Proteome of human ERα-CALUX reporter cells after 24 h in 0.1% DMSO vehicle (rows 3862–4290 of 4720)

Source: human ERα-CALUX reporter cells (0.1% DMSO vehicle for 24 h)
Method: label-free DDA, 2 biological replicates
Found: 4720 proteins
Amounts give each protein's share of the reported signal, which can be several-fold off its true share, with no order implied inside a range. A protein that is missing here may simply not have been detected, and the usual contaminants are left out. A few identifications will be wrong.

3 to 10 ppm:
AACS
AAGAB
AAMDC
AAMP
AASS
ABCD1
ABHD12
ABHD16A
ACADS
ACSF2
ADAM17
ADAM9
ADD2
ADNP2
ADO
AJUBA
ALG2
AMFR
ANAPC5
ANO10
ARAF
ARFGEF2
ARG2
ARHGAP17
ARHGEF7
ARID4A
ASF1B
ATG16L1
ATG5
ATP6V1F
AUTS2
B3GLCT
BMP2K
BORCS6
BRD2
BUB1
C1GALT1C1
CACTIN
CAMK4
CD47
CDCA2
CDK12
CDKAL1
CDYL
CENPC
CEP170B
CEP85
CGAS
CGNL1
CIZ1
CLDND1
CNNM3
CNOT2
CNOT7
COG2
COG5
COL6A3
COPRS
COQ3
COQ5
CREBBP
CTH
CTR9
CXXC1
DAXX
DCAF7
DCUN1D1
DCXR
DDX19B/DDX19A
DDX28
DENND10/DENND10P1
DHODH
DIAPH2
DICER1
DIMT1
DNAJB14
DOCK1
DUSP11
DUSP12
ECM1
EEFSEC
EIF4G3
EMB
EMC10
EPB41L1
EPB41L5
EPS15L1
EPS8L2
ERCC2
EXOSC5
EXTL3
FAM210A
FBXO28
FMNL1
FOXP4
FSD1
FTSJ1
GAN
GATD1
GINS2
GJA1
GLI2
GNA12
GOLGA5
GOLT1B
GPAM
GPATCH1
GPC6
GRB10
GRN
GSTCD
H7C417 CRAL-TRIO domain-containing protein
HELLS
HGH1
HIRA
HIRIP3
HMBS
HPF1
HSD17B7
HSPA12A
HUS1
IGF1R
IMPDH1
INTS1
INTS14
INTS2
IRF2BPL
JADE1
KATNB1
KCT2
KIRREL1
KMT2D
KNOP1
KSR1
LAMTOR4
LGALS8
LRCH3
LRP1B
LRRC41
LRRC8C
MANBAL
MAST2
MBD2
MED27
METTL1
METTL13
MGAT4B
MIEN1
MINPP1
MIPEP
MKKS
MRPL19
MRPL51
MRPS11
MRRF
MRTFA
MTMR12
MTMR2
MYO1D
NAA25
NAA35
NELFCD
NF1
NMD3
NOL8
NSD2
NT5DC3
NTMT1
NUDT15
OBSL1
OSBPL5
PCIF1
PNMA1
POLE
POLG
PPP3R1
PPP6R1
PRKAR2B
PRPF18
PRPF39
PTGFRN
QSER1
QSOX2
RAB33B/RAB33A
RABEP2
RAD18
RBM15B
RBM45
RCC1L
RGPD5/RGPD8
RIDA
RIGI
RIMOC1
RMDN2
RMDN3
RNF123
RNF169
RPAP2
RPP38
RPP40
RPS6KB1
RPTOR
RPUSD2
RRAGA/RRAGB
RRP36
RSBN1
RSPRY1
RWDD1
SAGE1
SAMD4A
SDSL
SELENOO
SERPINB1
SERPINB8
SETD1A
SH3BP4
SH3PXD2A
SHCBP1
SHKBP1
SIPA1L3
SLC12A4
SMARCAL1
SMC5
SNX17
SORBS1
SPAST
SPG21
SPNS1
SRXN1
SSU72
STARD13
STUB1
STX6
SURF2
SUSD5
TAB2
TAP2
TBC1D23
TBC1D2B
TBCC
TELO2
TENT4B
TFB1M
TFB2M
THNSL1
TICRR
TIMM22
TIMP1
TJAP1
TMBIM1
TMEM132A
TMEM245
TMEM256
TMUB1
TOR1B
TP53BP2
TPMT
TRIM32
TRMT1
TRMT61B
TRPM4
TSC1
TSEN15
TSEN34
TSPYL1
TTI2
TXLNG
TXNDC17
UBE2A
UBE2H
UCK2
USP1
USP13
USP24
VAMP2
VANGL1
VASN
VAV2
VPS25
VPS33A
VPS36
VTI1A
WAC
WASH3P/WASH2P/WASHC1/…
WDR47
YBX2
ZBTB1
ZEB1
ZFHX3
ZNF532
ZNF830
ZWINT

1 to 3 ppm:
ABHD11
AFTPH
AKT2
ARL8A
ARMC10
ASCC2
ATG2B
BDH2
BECN1
BPTF
BUD13
C2orf49
C5orf24
CCN1
CDC34
CDK5RAP1
CENPS
CHEK1
CLEC11A
COG1
COL3A1
COL4A1
COL5A2
CPS1
DCTN5
DCTN6
DDX41
DNAAF2
DNTTIP1
DSCC1
ECD
EIF4ENIF1
ELFN2
ENTPD5
ERI1
FADD
FAM83H
FLCN
FOCAD
GPAA1
GPAT3
GPN3
GTSF1
HMGN3
HOMER3
HS2ST1
IGFBP7
ING3
INTS12
KCMF1
KCNAB2
KLF16
KNL1
L1CAM
LPCAT1
LRCH4
MAP2K3
MAP3K4
MAP4K3
MED23
MELK
MLF2
MOXD1
MRPL21
MSH3
MSLN
MSTO1
MTSS2
MVB12A
NAA30
NAF1
NDE1
NDOR1
NECAP1
NOP9
NRBF2
OARD1
OGDHL
OTUD4
OTUD7B
OTULIN
PAK1IP1
PALS1
PAM
PARVB
PAXBP1
PISD
PKN1
PLEK2
POU2F1
PPP1R12C
PPP6R2
PSME3IP1
PTGR3
RANBP10
RBM5
RCOR3
RHOB
RIOK1
RPP25L
RTN4IP1
SCARB1
SEC24A
SELENOH
SELENOK
SERPINB5
SERPINE2
SGF29
SHROOM1
SLC12A7
SLC25A22
SLC7A1/SLC7A2
SMIM12
SNX15
STAT6
STK25
STK26
STOM
SUGP1
SYTL5
TAF6
TAF8
TASOR
TMCO1
TMEM259
TRABD
TRAPPC6B
TUT7
TXNRD2
UPF3B
USP22/USP27X
VPS37B
YRDC
YY1
ZC3H7A
ZNF143
ZNF687